**GARS (GARS protein) in Bos taurus**

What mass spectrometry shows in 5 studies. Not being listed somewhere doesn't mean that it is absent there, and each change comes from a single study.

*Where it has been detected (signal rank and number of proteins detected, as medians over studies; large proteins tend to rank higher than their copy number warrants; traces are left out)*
- MDBK cells	rank 100 of 3100 (1 study)
- MDBK cells (Bos taurus with Caprine alphaherpesvirus 1)	rank 110 of 3100 (1 study)
- oocytes	rank 210 of 840 (1 study)
- anterior pituitary	rank 500 of 3800 (1 study)
- testis	rank 1100 of 4400 (1 study)
- cumulus cells	rank 1200 of 2100 (1 study)